Title: Tjp2 (Tight junction protein 2), Rattus norvegicus [Q3ZB99]

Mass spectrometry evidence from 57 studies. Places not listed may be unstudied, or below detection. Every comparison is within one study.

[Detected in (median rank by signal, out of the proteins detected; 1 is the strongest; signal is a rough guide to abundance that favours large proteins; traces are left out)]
  spinal cord: no. 530 of 6700 (2 studies, 82 to 980)
  oligodendrocyte precursor cells: no. 470 of 3400 (1 study)
  lung: no. 720 of 7600 (2 studies, 700 to 740)
  Sertoli cells: no. 750 of 4400 (1 study)
  cerebellar white matter: no. 790 of 4900 (1 study)
  heart primordium: no. 960 of 7200 (1 study)
  primitive heart tube: no. 1200 of 7100 (1 study)
  neurointermediate lobe of pituitary: no. 1400 of 7400 (2 studies, 1000 to 1800)
  INS-1 cells: no. 1100 of 5000 (1 study)
  cardiomyocytes: no. 1300 of 4700 (2 studies, 790 to 1700)
  hippocampus: no. 1200 of 4200 (6 studies, 790 to 2200)
  R28 cells: no. 1300 of 4200 (1 study)
  cerebellum molecular layer: no. 1400 of 5100 (1 study)
  trigeminal ganglion: no. 1400 of 4800 (1 study)
  INS-1E cells: no. 1600 of 6300 (2 studies, 1400 to 1900)
  glomerulus: no. 1600 of 6200 (1 study)
  right atrium: no. 1700 of 5700 (1 study)
  brain: no. 1800 of 6100 (2 studies, 1700 to 1900)
  visual cortex: no. 1000 of 1900 (1 study)
  left atrium: no. 1700 of 5600 (1 study)
  heart left ventricle: no. 1400 of 3400 (3 studies, 1300 to 2600)
  medial prefrontal cortex: no. 1700 of 4500 (1 study)
  cultured neuronal cells: no. 2200 of 6300 (1 study)
  right ventricle: no. 2100 of 5300 (1 study)
  kidney: no. 2400 of 7300 (3 studies, 2200 to 2500)
  kidney tubules: no. 2200 of 5900 (1 study)
  left ventricle: no. 2100 of 5400 (1 study)
  heart: no. 2000 of 4600 (5 studies, 850 to 2700)
  prostate: no. 1900 of 3900 (1 study)
  submandibular gland: no. 2100 of 4700 (1 study)
  liver: no. 2000 of 3700 (7 studies, 770 to 2300)
  frontal cortex: no. 2500 of 5800 (2 studies, 1700 to 3300)
  PC12 cells: no. 2100 of 3900 (1 study)
  neocortex: no. 1900 of 3300 (1 study)
  testis: no. 2500 of 5600 (1 study)
  nucleus accumbens: no. 2700 of 5900 (2 studies, 2000 to 3400)
  cerebral cortex: no. 2300 of 3900 (1 study)
  bone marrow mesenchymal stromal cells: no. 3300 of 7300 (1 study)
  atrial cardiomyocytes: no. 2900 of 4400 (1 study)
  spermatocytes: no. 2900 of 4300 (1 study)
  medial amygdala: no. 3000 of 4500 (1 study)
  spermatids: no. 2900 of 4200 (1 study)
  cortical neurons: no. 3100 of 4700 (1 study)

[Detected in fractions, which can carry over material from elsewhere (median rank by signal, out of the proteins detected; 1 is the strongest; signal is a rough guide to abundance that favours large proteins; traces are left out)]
  INS-1E cells, nucleus: no. 360 of 9300 (1 study)
  frontal cortex, synaptosomes: no. 1400 of 6700 (1 study)
  INS-1E cells, cytoplasm: no. 1800 of 6800 (1 study)
  INS-1E cells, membranes: no. 2600 of 9300 (1 study)

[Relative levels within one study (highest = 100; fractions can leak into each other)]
  lung 100, kidney 24, testis 19
  fractions of INS-1E cells: nucleus 100, cytoplasm 9, whole 8, membranes 5

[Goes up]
  hippocampus of young (1.5-month-old) male rats | NHE6 knockout vs wild type | 1.5× (n=7)

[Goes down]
  membrane-enriched fraction of rat L6 myoblast cell line differentiated into myotubes | 3 days of differentiation vs undifferentiated myoblasts | 1.5× (n=3)
  membrane-enriched fraction of rat L6 myoblast cell line differentiated into myotubes | 7-day myotubes vs undifferentiated myoblasts | 1.7× (n=3)

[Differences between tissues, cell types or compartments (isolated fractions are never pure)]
  Rattus norvegicus INS-1E cells | membrane fraction vs total lysate | 2.1× lower (n=3)
  Rattus norvegicus INS-1E cells | nucleus vs total lysate | 11× higher (n=3)
  Rattus norvegicus | lung vs kidney | 3.8× higher (n=4)

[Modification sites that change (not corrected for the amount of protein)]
  S147 phosphorylation (Q3ZB99): rat cardiac cells in an in vitro model of myocardial hypertrophy and fibrosis | myocardial hypertrophy and fibrosis model vs control | 6.1× higher (n=3)
  S459 phosphorylation (Q3ZB99): differentiated rat L6 myotubes | hyperosmotic stress vs untreated | 2.3× lower (n=3)